## Mycobacterium tuberculosis Putative inactive phenolphthiocerol synthesis polyketide synthase type I Pks15 (pks15) [P96284]

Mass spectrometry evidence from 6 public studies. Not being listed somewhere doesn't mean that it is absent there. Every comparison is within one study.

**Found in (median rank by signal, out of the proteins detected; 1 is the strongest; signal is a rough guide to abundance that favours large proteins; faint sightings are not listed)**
cultured cells  #890 of 1900 (4 studies, 550 to 1000)

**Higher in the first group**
corramycin (0.125x MIC, 5 d) vs DMSO [Mycobacterium tuberculosis H37Ra cells grown in 7H9 medium with OADC]: 2-fold (n=4)

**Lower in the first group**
DETA/NO (20 h) vs untreated [Mycobacterium tuberculosis H37Rv cultured in Middlebrook 7H9 broth]: 3.5-fold (n=3)